# Danio rerio smarcb1a (SWI/SNF-related matrix-associated actin-dependent regulator of chromatin subfamily B member 1-A) [Q5U379]

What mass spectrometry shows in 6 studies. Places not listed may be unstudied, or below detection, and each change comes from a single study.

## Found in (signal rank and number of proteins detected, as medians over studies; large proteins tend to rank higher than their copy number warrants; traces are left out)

• retina | #520 of 1300 (1 study)
• embryo | #1500 of 7700 (1 study)
• PAC2 cells | #2100 of 6400 (1 study)
• endothelial cells | #1300 of 2000 (1 study)
• larval trunk | #3300 of 5700 (1 study)
• larva | #4200 of 6000 (1 study)